Title: Positive-mode lipid species in radioresistant versus parental MDA-MB-231 breast cancer cells

Radioresistant MDA-MB-231 cells were derived by repeatedly irradiating the triple-negative breast cancer line (25 fractions of 2 Gy over five weeks) and keeping the surviving cells. Lipid extracts of these cells and of the parental line were profiled by direct-infusion nanoelectrospray mass spectrometry in positive mode, which mostly captures phosphatidylcholines and ethanolamine plasmalogens.

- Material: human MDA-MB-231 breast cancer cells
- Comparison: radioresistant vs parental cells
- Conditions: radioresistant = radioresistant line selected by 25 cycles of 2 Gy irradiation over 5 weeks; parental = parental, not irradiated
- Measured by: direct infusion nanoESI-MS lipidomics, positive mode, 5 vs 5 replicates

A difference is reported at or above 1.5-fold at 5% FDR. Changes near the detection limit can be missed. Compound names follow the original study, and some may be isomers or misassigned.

Of 27 compounds tested, 5 were higher and none lower in “radioresistant” than in “parental”.

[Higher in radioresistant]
molecule,fold,replicates_agreeing,q
PC 18:0_20:2,2.1x,5/5,0.0008
PE P-18:0_22:6,1.7x,5/5,0.0008
PC 18:0_20:1,1.7x,5/5,0.002
PC 18:1_22:6,1.6x,5/5,0.002
PC 18:1_22:5,1.5x,5/5,0.004

All of the changed species are higher in the radioresistant cells. Several carry long or polyunsaturated chains, such as PC 18:1_22:6 and the plasmalogen PE P-18:0_22:6. Chain assignments from direct infusion are tentative, because species of equal mass are not separated.